CAD8B Probable cinnamyl alcohol dehydrogenase 8B in Oryza sativa

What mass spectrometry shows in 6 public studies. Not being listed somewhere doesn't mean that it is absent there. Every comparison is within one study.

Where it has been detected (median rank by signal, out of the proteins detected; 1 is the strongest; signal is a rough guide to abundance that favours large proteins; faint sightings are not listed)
leaf (Oryza sativa with Magnaporthe oryzae)	no. 720 of 2300 (1 study)
seedling	no. 1700 of 4200 (1 study)
leaf	no. 2400 of 6800 (4 studies, 1000 to 4500)

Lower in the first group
Schizotetranychus oryzae infestation vs control — leaves of greenhouse-grown Oryza sativa cv. Nipponbare plants — 1.5-fold (n=3)